## Rat liver metabolites in late pregnancy (day 18-20) compared with nulliparous liver

The maternal rat liver grows substantially as pregnancy progresses. Liver from female rats at pregnancy day 18-20, shortly before birth, was compared with liver from never-pregnant rats. Polar metabolites were measured by reversed-phase LC-MS in negative ion mode.

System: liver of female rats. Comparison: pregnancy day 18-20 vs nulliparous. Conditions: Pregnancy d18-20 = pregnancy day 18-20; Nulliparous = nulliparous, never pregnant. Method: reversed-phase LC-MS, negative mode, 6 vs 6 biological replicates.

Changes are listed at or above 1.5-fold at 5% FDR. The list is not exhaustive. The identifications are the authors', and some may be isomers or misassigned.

Of 38 compounds compared, 7 were higher and 1 lower in “Pregnancy d18-20” than in “Nulliparous”.

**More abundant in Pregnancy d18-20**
compound	factor	consistent replicates
6-Phosphogluconolactone	2.1-fold	6/6
Glucose 6-phosphate	2-fold	6/6
Erythrose 4-phosphate	1.9-fold	6/6
ADP	1.8-fold	6/6
Fructose 1,6-bisphosphate	1.7-fold	6/6
3-Phosphonooxypyruvic acid	1.7-fold	6/6
4-Pyridoxic acid	1.6-fold	6/6

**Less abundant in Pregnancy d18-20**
name	factor	consistent replicates
Glycerophosphoethanolamine	3.4-fold	6/6

Late-pregnancy liver has higher glucose 6-phosphate, fructose 1,6-bisphosphate, 6-phosphogluconolactone and erythrose 4-phosphate, consistent with increased glycolytic and pentose phosphate pathway activity. Glycerophosphoethanolamine, a phospholipid breakdown product, is lower. Sugar phosphates and ADP are sensitive to the time between death and freezing.